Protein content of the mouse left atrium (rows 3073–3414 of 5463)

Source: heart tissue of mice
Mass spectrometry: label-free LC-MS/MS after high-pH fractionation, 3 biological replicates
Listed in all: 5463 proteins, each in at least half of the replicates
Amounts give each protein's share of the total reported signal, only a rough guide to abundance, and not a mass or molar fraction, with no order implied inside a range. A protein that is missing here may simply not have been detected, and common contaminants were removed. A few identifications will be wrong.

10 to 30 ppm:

| Gene | Accession | Protein name |
| --- | --- | --- |
| Ada | P03958 | Adenosine deaminase |
| Adcy6 | ENSMUSP00000093939 | adenylate cyclase 6 |
| Adi1 | Q99JT9 | Acireductone dioxygenase |
| Adissp | Q9D1K7 | Adipose-secreted signaling protein |
| Adss2 | P46664 | Adenylosuccinate synthetase isozyme 2 |
| Afap1l1 | Q8BZI0 | Actin filament-associated protein 1-like 1 |
| Agap3 | ENSMUSP00000024123 | ArfGAP with GTPase domain, ankyrin repeat and PH domain 3 |
| AI182371 | ENSMUSP00000037754 | expressed sequence AI182371 |
| Akap8 | Q9DBR0 | A-kinase anchor protein 8 |
| Aldh16a1 | ENSMUSP00000007977 | aldehyde dehydrogenase 16 family, member A1 |
| Alox5 | P48999 | Polyunsaturated fatty acid 5-lipoxygenase |
| Alpk2 | Q91ZB0 | Alpha-protein kinase 2 |
| Anks1a | P59672 | Ankyrin repeat and SAM domain-containing protein 1A |
| Anxa9 | Q9JHQ0 | Annexin A9 |
| Arfgap3 | ENSMUSP00000064893 | ADP-ribosylation factor GTPase activating protein 3 |
| Arhgap17 | Q3UIA2 | Rho GTPase-activating protein 17 |
| Arhgap31 | A6X8Z5 | Rho GTPase-activating protein 31 |
| Arhgef2 | Q60875 | Rho guanine nucleotide exchange factor 2 |
| Arih2 | Q9Z1K6 | E3 ubiquitin-protein ligase ARIH2 |
| Atg3 | Q9CPX6 | Ubiquitin-like-conjugating enzyme ATG3 |
| Atl1 | Q8BH66 | Atlastin-1 |
| Atp11a | P98197 | Phospholipid-transporting ATPase IH |
| Atpaf2 | Q91YY4 | ATP synthase mitochondrial F1 complex assembly factor 2 |
| Aup1 | P70295 | Lipid droplet-regulating VLDL assembly factor AUP1 |
| Bclaf1 | Q8K019 | Bcl-2-associated transcription factor 1 |
| Bsdc1 | Q80Y55 | BSD domain-containing protein 1 |
| Cacnb2 | Q8CC27 | Voltage-dependent L-type calcium channel subunit beta-2 |
| Card19 | Q9D1I2 | Caspase recruitment domain-containing protein 19 |
| Casp6 | O08738 | Caspase-6 |
| Ccs | Q9WU84 | Copper chaperone for superoxide dismutase |
| Cd59a | O55186 | CD59A glycoprotein |
| Cdc23 | ENSMUSP00000122420 | CDC23 cell division cycle 23 |
| Cdc37l1 | Q9CZP7 | Hsp90 co-chaperone Cdc37-like 1 |
| Cdh11 | P55288 | Cadherin-11 |
| Cdkn1b | P46414 | Cyclin-dependent kinase inhibitor 1B |
| Cdnf | Q8CC36 | Cerebral dopamine neurotrophic factor |
| Cemip2 | Q5FWI3 | Cell surface hyaluronidase |
| Cers4 | Q9D6J1 | Ceramide synthase 4 |
| Cert1 | Q9EQG9 | Ceramide transfer protein |
| Ces1f | Q91WU0 | Carboxylesterase 1F |
| Cfdp1 | O88271 | Craniofacial development protein 1 |
| Chmp1b2 | Q9CQD4 | Charged multivesicular body protein 1B2 |
| Ciao3 | Q7TMW6 | Cytosolic iron-sulfur assembly component 3 |
| Ckmt1 | P30275 | Creatine kinase U-type, mitochondrial |
| Col1a2 | Q01149 | Collagen alpha-2(I) chain |
| Colgalt1 | Q8K297 | Procollagen galactosyltransferase 1 |
| Coq4 | Q8BGB8 | Ubiquinone biosynthesis protein COQ4 homolog, mitochondrial |
| Cox19 | Q8K0C8 | Cytochrome c oxidase assembly protein COX19 |
| Crkl | P47941 | Crk-like protein |
| Crot | Q9DC50 | Peroxisomal carnitine O-octanoyltransferase |
| Csad | Q9DBE0 | Cysteine sulfinic acid decarboxylase |
| Cstf2 | Q8BIQ5 | Cleavage stimulation factor subunit 2 |
| Cuta | Q9CQ89 | Protein CutA |
| Cxadr | P97792 | Coxsackievirus and adenovirus receptor homolog |
| Cyp2s1 | Q9DBX6 | Cytochrome P450 2S1 |
| Dap | Q91XC8 | Death-associated protein 1 |
| Dcun1d1 | ENSMUSP00000113594 | DCN1, defective in cullin neddylation 1, domain containing 1 (S. cerevisiae) |
| Ddx42 | Q810A7 | ATP-dependent RNA helicase DDX42 |
| Dmpk | P54265 | Myotonin-protein kinase |
| Dnajb1 | Q9QYJ3 | DnaJ homolog subfamily B member 1 |
| Dnajb2 | Q9QYI5 | DnaJ homolog subfamily B member 2 |
| Dnajc5 | P60904 | DnaJ homolog subfamily C member 5 |
| Dock7 | ENSMUSP00000030286 | dedicator of cytokinesis 7 |
| Dusp23 | Q6NT99 | Dual specificity protein phosphatase 23 |
| Eefsec | Q9JHW4 | Selenocysteine-specific elongation factor |
| Eepd1 | Q3TGW2 | Endonuclease/exonuclease/phosphatase family domain-containing protein 1 |
| Efemp2 | ENSMUSP00000064719 | epidermal growth factor-containing fibulin-like extracellular matrix protein 2 |
| Efl1 | Q8C0D5 | Elongation factor-like GTPase 1 |
| Ehhadh | Q9DBM2 | Peroxisomal bifunctional enzyme |
| Eif2b5 | Q8CHW4 | Translation initiation factor eIF2B subunit epsilon |
| Eif2s3y | Q9Z0N2 | Eukaryotic translation initiation factor 2 subunit 3, Y-linked |
| Eif4g3 | ENSMUSP00000081233 | eukaryotic translation initiation factor 4 gamma, 3 |
| Elmo1 | Q8BPU7 | Engulfment and cell motility protein 1 |
| Endod1 | Q8C522 | Endonuclease domain-containing 1 protein |
| Enpp4 | Q8BTJ4 | Bis(5'-adenosyl)-triphosphatase enpp4 |
| ENSMUSG00000054676 | ENSMUSP00000130271 | RIKEN cDNA 1600014C10 gene |
| ENSMUSG00000090066 | E0CYV9 | Uncharacterized protein C4orf54 homolog |
| Eps8 | Q08509 | Epidermal growth factor receptor kinase substrate 8 |
| Esam | Q925F2 | Endothelial cell-selective adhesion molecule |
| Evpl | Q9D952 | Envoplakin |
| Exoc2 | Q9D4H1 | Exocyst complex component 2 |
| Exoc3 | Q6KAR6 | Exocyst complex component 3 |
| Exoc4 | O35382 | Exocyst complex component 4 |
| Exoc7 | O35250 | Exocyst complex component 7 |
| F11r | O88792 | Junctional adhesion molecule A |
| Fam120c | Q8C3F2 | Constitutive coactivator of PPAR-gamma-like protein 2 |
| Fmo1 | P50285 | Flavin-containing monooxygenase 1 |
| Fnbp1 | Q80TY0 | Formin-binding protein 1 |
| Fnta | Q61239 | Protein farnesyltransferase/geranylgeranyltransferase type-1 subunit alpha |
| Fubp3 | ENSMUSP00000053474 | far upstream element (FUSE) binding protein 3 |
| Fxyd1 | Q9Z239 | Phospholemman |
| Galt | ENSMUSP00000081745 | galactose-1-phosphate uridyl transferase |
| Gatad2b | Q8VHR5 | Transcriptional repressor p66-beta |
| Gfpt2 | Q9Z2Z9 | Glutamine--fructose-6-phosphate aminotransferase [isomerizing] 2 |
| Gga2 | Q6P5E6 | ADP-ribosylation factor-binding protein GGA2 |
| Ggps1 | Q9WTN0 | Geranylgeranyl pyrophosphate synthase |
| Glrx2 | Q923X4 | Glutaredoxin-2, mitochondrial |
| Gnl1 | P36916 | Guanine nucleotide-binding protein-like 1 |
| Gnpat | P98192 | Dihydroxyacetone phosphate acyltransferase |
| Gopc | ENSMUSP00000101115 | golgi associated PDZ and coiled-coil motif containing |
| Gsk3a | Q2NL51 | Glycogen synthase kinase-3 alpha |
| Gusb | P12265 | Beta-glucuronidase |
| Hcls1 | P49710 | Hematopoietic lineage cell-specific protein |
| Hdac1 | O09106 | Histone deacetylase 1 |
| Hdac6 | Q9Z2V5 | Protein deacetylase HDAC6 |
| Hdhd3 | Q9CYW4 | Haloacid dehalogenase-like hydrolase domain-containing protein 3 |
| Hexb | P20060 | Beta-hexosaminidase subunit beta |
| Hexim1 | Q8R409 | Protein HEXIM1 |
| Hook1 | Q8BIL5 | Protein Hook homolog 1 |
| Htra1 | Q9R118 | Serine protease HTRA1 |
| Icam2 | P35330 | Intercellular adhesion molecule 2 |
| Ifitm3 | Q9CQW9 | Interferon-induced transmembrane protein 3 |
| Igfbp5 | Q07079 | Insulin-like growth factor-binding protein 5 |
| Igtp | Q9DCE9 | Immunity-related GTPase family M protein 3 |
| Ikbkg | O88522 | NF-kappa-B essential modulator |
| Ilkap | Q8R0F6 | Integrin-linked kinase-associated serine/threonine phosphatase 2C |
| Ipo9 | ENSMUSP00000036093 | importin 9 |
| Irf3 | P70671 | Interferon regulatory factor 3 |
| Irgq | Q8VIM9 | Immunity-related GTPase family Q protein |
| Itpr1 | P11881 | Inositol 1,4,5-trisphosphate-gated calcium channel ITPR1 |
| Itsn2 | ENSMUSP00000052758 | intersectin 2 |
| Jak1 | ENSMUSP00000099842 | Janus kinase 1 |
| Kank1 | E9Q238 | KN motif and ankyrin repeat domains 1 |
| Klc2 | ENSMUSP00000112262 | kinesin light chain 2 |
| Klhl40 | ENSMUSP00000095873 | kelch-like 40 |
| Kras | P32883 | GTPase KRas |
| Lama5 | Q61001 | Laminin subunit alpha-5 |
| Lclat1 | Q3UN02 | Lysocardiolipin acyltransferase 1 |
| Ldah | ENSMUSP00000042285 | RIKEN cDNA 1110057K04 gene |
| Lima1 | Q9ERG0 | LIM domain and actin-binding protein 1 |
| Limd1 | Q9QXD8 | LIM domain-containing protein 1 |
| Lims2 | Q91XD2 | LIM and senescent cell antigen-like-containing domain protein 2 |
| Lsm4 | ENSMUSP00000034311 | LSM4 homolog, U6 small nuclear RNA associated (S. cerevisiae) |
| Luc7l3 | Q5SUF2 | Luc7-like protein 3 |
| Lxn | P70202 | Latexin |
| Ly6c1 | P0CW02 | Lymphocyte antigen 6C1 |
| Lyrm9 | Q3UN90 | LYR motif-containing protein 9 |
| Macf1 | ENSMUSP00000119600 | microtubule-actin crosslinking factor 1 |
| Maip1 | Q8BHE8 | m-AAA protease-interacting protein 1, mitochondrial |
| Man2a1 | P27046 | Alpha-mannosidase 2 |
| Map2k6 | P70236 | Dual specificity mitogen-activated protein kinase kinase 6 |
| Mapk15 | Q80Y86 | Mitogen-activated protein kinase 15 |
| Mark2 | ENSMUSP00000131684 | MAP/microtubule affinity-regulating kinase 2 |
| Masp1 | P98064 | Mannan-binding lectin serine protease 1 |
| Mbnl2 | Q8C181 | Muscleblind-like protein 2 |
| Mgst3 | Q9CPU4 | Glutathione S-transferase 3, mitochondrial |
| Mien1 | Q9CQ86 | Migration and invasion enhancer 1 |
| Mmrn1 | ENSMUSP00000119609 | multimerin 1 |
| Mob1a/Mob1b | Q921Y0 | MOB kinase activator 1A |
| Mrpl21 | Q9D1N9 | Large ribosomal subunit protein bL21m |
| Mrpl23 | O35972 | Large ribosomal subunit protein uL23m |
| Mrps10 | ENSMUSP00000113343 | mitochondrial ribosomal protein S10 |
| Mrps21 | P58059 | Small ribosomal subunit protein bS21m |
| Mt2 | P02798 | Metallothionein-2 |
| Mtpap | Q9D0D3 | Poly(A) RNA polymerase, mitochondrial |
| Mtr | A6H5Y3 | Methionine synthase |
| Mul1 | Q8VCM5 | Mitochondrial ubiquitin ligase activator of NFKB 1 |
| Myef2 | Q8C854 | Myelin expression factor 2 |
| Naa25 | Q8BWZ3 | N-alpha-acetyltransferase 25, NatB auxiliary subunit |
| Ncstn | P57716 | Nicastrin |
| Ndufaf6 | A2AIL4 | NADH dehydrogenase (ubiquinone) complex I, assembly factor 6 |
| Nfib | P97863 | Nuclear factor 1 B-type |
| Npc1 | O35604 | NPC intracellular cholesterol transporter 1 |
| Nsun2 | Q1HFZ0 | RNA cytosine C(5)-methyltransferase NSUN2 |
| Nt5dc2 | ENSMUSP00000087680 | 5-nucleotidase domain containing 2 |
| Ntn1 | O09118 | Netrin-1 |
| Nudt21 | Q9CQF3 | Cleavage and polyadenylation specificity factor subunit 5 |
| Nudt7 | Q99P30 | Peroxisomal coenzyme A diphosphatase NUDT7 |
| Osbpl11 | ENSMUSP00000039632 | oxysterol binding protein-like 11 |
| Osbpl8 | B9EJ86 | Oxysterol-binding protein-related protein 8 |
| Osbpl9 | ENSMUSP00000124370 | oxysterol binding protein-like 9 |
| Oxr1 | Q4KMM3 | Oxidation resistance protein 1 |
| P4ha2 | ENSMUSP00000019050 | procollagen-proline, 2-oxoglutarate 4-dioxygenase (proline 4-hydroxylase), alpha II polypeptide |
| Pafah1b3 | Q61205 | Platelet-activating factor acetylhydrolase IB subunit alpha1 |
| Parp12 | Q8BZ20 | Protein mono-ADP-ribosyltransferase PARP12 |
| Parp3 | Q3ULW8 | Protein mono-ADP-ribosyltransferase PARP3 |
| Pcdh7 | ENSMUSP00000092376 | protocadherin 7 |
| Pdcl3 | Q8BVF2 | Phosducin-like protein 3 |
| Pde4a | O89084 | 3',5'-cyclic-AMP phosphodiesterase 4A |
| Pdf | S4R2K0 | Peptide deformylase, mitochondrial |
| Pdia5 | Q921X9 | Protein disulfide-isomerase A5 |
| Pds5a | ENSMUSP00000031104 | PDS5, regulator of cohesion maintenance, homolog A (S. cerevisiae) |
| Pex14 | Q9R0A0 | Peroxisomal membrane protein PEX14 |
| Pgghg | Q8BP56 | Protein-glucosylgalactosylhydroxylysine glucosidase |
| Pip4p2 | Q9CZX7 | Type 2 phosphatidylinositol 4,5-bisphosphate 4-phosphatase |
| Pkhd1l1 | ENSMUSP00000129522 | polycystic kidney and hepatic disease 1-like 1 |
| Pkn2 | Q8BWW9 | Serine/threonine-protein kinase N2 |
| Plbd2 | Q3TCN2 | Putative phospholipase B-like 2 |
| Plekhf1 | Q3TB82 | Pleckstrin homology domain-containing family F member 1 |
| Plekho2 | Q8K124 | Pleckstrin homology domain-containing family O member 2 |
| Polr2a | P08775 | DNA-directed RNA polymerase II subunit RPB1 |
| Ppp1r11 | ENSMUSP00000047202 | protein phosphatase 1, regulatory (inhibitor) subunit 11 |
| Prkcd | P28867 | Protein kinase C delta type |
| Prkra | Q9WTX2 | Interferon-inducible double-stranded RNA-dependent protein kinase activator A |
| Prmt5 | ENSMUSP00000023873 | protein arginine N-methyltransferase 5 |
| Prp4k | Q61136 | Serine/threonine-protein kinase PRP4 homolog |
| Prpf3 | Q922U1 | U4/U6 small nuclear ribonucleoprotein Prp3 |
| Prpf40a | ENSMUSP00000075655 | PRP40 pre-mRNA processing factor 40 homolog A (yeast) |
| Psd3 | Q2PFD7 | PH and SEC7 domain-containing protein 3 |
| Ptbp2 | Q91Z31 | Polypyrimidine tract-binding protein 2 |
| Ptbp3 | ENSMUSP00000099947 | polypyrimidine tract binding protein 3 |
| Ptpn1 | P35821 | Tyrosine-protein phosphatase non-receptor type 1 |
| Pvalb | P32848 | Parvalbumin alpha |
| Pycr2 | Q922Q4 | Pyrroline-5-carboxylate reductase 2 |
| Rab22a | P35285 | Ras-related protein Rab-22A |
| Rabac1 | Q9Z0S9 | Prenylated Rab acceptor protein 1 |
| Rabgap1 | A2AWA9 | Rab GTPase-activating protein 1 |
| Raf1 | Q99N57 | RAF proto-oncogene serine/threonine-protein kinase |
| Rbfox1 | Q9JJ43 | RNA binding protein fox-1 homolog 1 |
| Rbm15 | Q0VBL3 | RNA-binding protein 15 |
| Retn | Q99P87 | Resistin |
| Rgs10 | Q9CQE5 | Regulator of G-protein signaling 10 |
| Rin3 | P59729 | Ras and Rab interactor 3 |
| Rnaset2b | ENSMUSP00000137303 | ribonuclease T2B |
| Rnf14 | Q9JI90 | E3 ubiquitin-protein ligase RNF14 |
| Rnf213 | ENSMUSP00000091429 | ring finger protein 213 |
| Rnf7 | Q9WTZ1 | RING-box protein 2 |
| Rnmt | Q9D0L8 | mRNA cap guanine-N(7) methyltransferase |
| RO60 | O08848 | RNA-binding protein Ro60 |
| Rpe | Q8VEE0 | Ribulose-phosphate 3-epimerase |
| Rptor | ENSMUSP00000026671 | regulatory associated protein of MTOR, complex 1 |
| Rwdd1 | Q9CQK7 | RWD domain-containing protein 1 |
| Sars2 | Q9JJL8 | Serine--tRNA ligase, mitochondrial |
| Sco2 | Q8VCL2 | Protein SCO2 homolog, mitochondrial |
| Scoc | Q78YZ6 | Short coiled-coil protein |
| Scpep1 | Q920A5 | Retinoid-inducible serine carboxypeptidase |
| Scrib | Q80U72 | Protein scribble homolog |
| Sdcbp | O08992 | Syntenin-1 |
| Sdf4 | Q61112 | 45 kDa calcium-binding protein |
| Sdsl | Q8R238 | Serine dehydratase-like |
| Sec23b | Q9D662 | Protein transport protein Sec23B |
| Sephs1 | Q8BH69 | Selenide, water dikinase 1 |
| Sepsecs | Q6P6M7 | O-phosphoseryl-tRNA(Sec) selenium transferase |
| Sf3a2 | ENSMUSP00000117160 | splicing factor 3a, subunit 2 |
| Sf3b5 | Q923D4 | Splicing factor 3B subunit 5 |
| Sgpl1 | Q8R0X7 | Sphingosine-1-phosphate lyase 1 |
| Skic3 | F8VPK0 | Superkiller complex protein 3 |
| Smarca4 | Q3TKT4 | SWI/SNF-related matrix-associated actin-dependent regulator of chromatin subfamily A member 4 |
| Smarcb1 | Q9Z0H3 | SWI/SNF-related matrix-associated actin-dependent regulator of chromatin subfamily B member 1 |
| Smchd1 | Q6P5D8 | Structural maintenance of chromosomes flexible hinge domain-containing protein 1 |
| Smim12 | Q78RX3 | Small integral membrane protein 12 |
| Snap91 | ENSMUSP00000096096 | synaptosomal-associated protein 91 |
| Snrnp40 | Q6PE01 | U5 small nuclear ribonucleoprotein 40 kDa protein |
| Spon1 | Q8VCC9 | Spondin-1 |
| Srgap2 | Q91Z67 | SLIT-ROBO Rho GTPase-activating protein 2 |
| Srpk2 | ENSMUSP00000085734 | serine/arginine-rich protein specific kinase 2 |
| Srsf11 | ENSMUSP00000113685 | serine/arginine-rich splicing factor 11 |
| Stat5a | P42230 | Signal transducer and activator of transcription 5A |
| Stat6 | P52633 | Signal transducer and transcription activator 6 |
| Stau1 | ENSMUSP00000104861 | staufen (RNA binding protein) homolog 1 (Drosophila) |
| Stim1 | P70302 | Stromal interaction molecule 1 |
| Stk38l | Q7TSE6 | Serine/threonine-protein kinase 38-like |
| Strn | O55106 | Striatin |
| Stx16 | Q8BVI5 | Syntaxin-16 |
| Stx6 | Q9JKK1 | Syntaxin-6 |
| Syn2 | Q64332 | Synapsin-2 |
| Tanc1 | Q0VGY8 | Protein TANC1 |
| Taok1 | Q5F2E8 | Serine/threonine-protein kinase TAO1 |
| Tapbp | ENSMUSP00000025161 | TAP binding protein |
| Tapt1 | Q4VBD2 | Transmembrane anterior posterior transformation protein 1 |
| Tcn2 | O88968 | Transcobalamin-2 |
| Tcof1 | O08784 | Treacle protein |
| Thbd | P15306 | Thrombomodulin |
| Them6 | Q80ZW2 | Protein THEM6 |
| Thnsl1 | Q8BH55 | Threonine synthase-like 1 |
| Tm9sf4 | Q8BH24 | Transmembrane 9 superfamily member 4 |
| Tpmt | ENSMUSP00000021806 | thiopurine methyltransferase |
| Trappc11 | B2RXC1 | Trafficking protein particle complex subunit 11 |
| Treml1 | Q8K558 | Trem-like transcript 1 protein |
| Triap1 | Q9D8Z2 | TP53-regulated inhibitor of apoptosis 1 |
| Trim63 | ENSMUSP00000101501 | tripartite motif-containing 63 |
| Tsnax | Q9QZE7 | Translin-associated protein X |
| Ttc7b | E9Q6P5 | Tetratricopeptide repeat protein 7B |
| Txnrd3 | ENSMUSP00000000828 | thioredoxin reductase 3 |
| U2surp | Q6NV83 | U2 snRNP-associated SURP motif-containing protein |
| Ubfd1 | Q78JW9 | Ubiquitin domain-containing protein UBFD1 |
| Ubr1 | O70481 | E3 ubiquitin-protein ligase UBR1 |
| Ucp3 | P56501 | Putative mitochondrial transporter UCP3 |
| Upk3b | ENSMUSP00000062312 | uroplakin 3B |
| Use1 | Q9CQ56 | Vesicle transport protein USE1 |
| Vcam1 | ENSMUSP00000029574 | vascular cell adhesion molecule 1 |
| Vps33a | Q9D2N9 | Vacuolar protein sorting-associated protein 33A |
| Washc2 | Q6PGL7 | WASH complex subunit 2 |
| Wdfy3 | Q6VNB8 | WD repeat and FYVE domain-containing protein 3 |
| Wdr13 | Q91V09 | WD repeat-containing protein 13 |
| Wdsub1 | Q9D0I6 | WD repeat, SAM and U-box domain-containing protein 1 |
| Xirp2 | Q4U4S6 | Xin actin-binding repeat-containing protein 2 |
| Xpnpep2 | B1AVD1 | Xaa-Pro aminopeptidase 2 |
| Xpo7 | ENSMUSP00000129504 | exportin 7 |
| Zfand1 | Q8BFR6 | AN1-type zinc finger protein 1 |
| Zw10 | O54692 | Centromere/kinetochore protein zw10 homolog |

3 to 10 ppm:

| Gene | Accession | Protein |
| --- | --- | --- |
| "SEPT10" | ENSMUSP00000129023 | septin 10 |
| Abcg2 | ENSMUSP00000031822 | ATP-binding cassette, sub-family G (WHITE), member 2 |
| Adnp | Q9Z103 | Activity-dependent neuroprotector homeobox protein |
| Amy1 | P00687 | Alpha-amylase 1 |
| Aqp1 | Q02013 | Aquaporin-1 |
| Arhgap18 | Q8K0Q5 | Rho GTPase-activating protein 18 |
| Atg16l1 | Q8C0J2 | Autophagy-related protein 16-1 |
| Baz1b | Q9Z277 | Tyrosine-protein kinase BAZ1B |
| Crnkl1 | P63154 | Crooked neck-like protein 1 |
| Dcaf11 | Q91VU6 | DDB1- and CUL4-associated factor 11 |
| Ddah1 | Q9CWS0 | N(G),N(G)-dimethylarginine dimethylaminohydrolase 1 |
| Drap1 | Q9D6N5 | Dr1-associated corepressor |
| Eif2b1 | Q99LC8 | Translation initiation factor eIF2B subunit alpha |
| Entpd5 | ENSMUSP00000071939 | ectonucleoside triphosphate diphosphohydrolase 5 |
| Gp1ba | O35930 | Platelet glycoprotein Ib alpha chain |
| Kif1b | Q60575 | Kinesin-like protein KIF1B |
| Kif27 | Q7M6Z4 | Kinesin-like protein KIF27 |
| Kif2a | P28740 | Kinesin-like protein KIF2A |
| Larp7 | Q05CL8 | La-related protein 7 |
| Lrrfip2 | ENSMUSP00000035078 | leucine rich repeat (in FLII) interacting protein 2 |
| Lyz2 | P08905 | Lysozyme C-2 |
| Mad1l1 | Q9WTX8 | Mitotic spindle assembly checkpoint protein MAD1 |
| Map4k5 | Q8BPM2 | Mitogen-activated protein kinase kinase kinase kinase 5 |
| Nars2 | Q8BGV0 | Asparaginyl-tRNA synthetase |
| Nfkb2 | Q9WTK5 | Nuclear factor NF-kappa-B p100 subunit |
| Nudt13 | Q8JZU0 | NAD(P)H pyrophosphatase NUDT13, mitochondrial |
| Pigk | ENSMUSP00000045351 | phosphatidylinositol glycan anchor biosynthesis, class K |
| Pla2g4a | P47713 | Cytosolic phospholipase A2 |
| Plod3 | Q9R0E1 | Multifunctional procollagen lysine hydroxylase and glycosyltransferase LH3 |
| Pofut2 | Q8VHI3 | GDP-fucose protein O-fucosyltransferase 2 |
| Prkab1 | Q9R078 | 5'-AMP-activated protein kinase subunit beta-1 |
| Prune2 | Q52KR3 | Protein prune homolog 2 |
| Psmb10 | O35955 | Proteasome subunit beta type-10 |
| Rab3b | Q9CZT8 | Ras-related protein Rab-3B |
| Rnf214 | Q8BFU3 | RING finger protein 214 |
| Scyl2 | Q8CFE4 | SCY1-like protein 2 |
| Sel1l | Q9Z2G6 | Protein sel-1 homolog 1 |
| Slc27a4 | Q91VE0 | Long-chain fatty acid transport protein 4 |
| Sntb1 | Q99L88 | Beta-1-syntrophin |
| Src | P05480 | Proto-oncogene tyrosine-protein kinase Src |
| Stambp | Q9CQ26 | STAM-binding protein |
| Tatdn1 | ENSMUSP00000105783 | TatD DNase domain containing 1 |
| Tbcc | ENSMUSP00000048696 | tubulin-specific chaperone C |
| Tbcel | Q8C5W3 | Tubulin-specific chaperone cofactor E-like protein |
| Thyn1 | Q91YJ3 | Thymocyte nuclear protein 1 |
| Ubxn7 | ENSMUSP00000110804 | UBX domain protein 7 |
| Vps37c | Q8R105 | Vacuolar protein sorting-associated protein 37C |
| Wasl | Q91YD9 | Actin nucleation-promoting factor WASL |
| Xrn1 | ENSMUSP00000034981 | 5-3 exoribonuclease 1 |
| Zbtb20 | Q8K0L9 | Zinc finger and BTB domain-containing protein 20 |
| Znf207 | Q9JMD0 | BUB3-interacting and GLEBS motif-containing protein ZNF207 |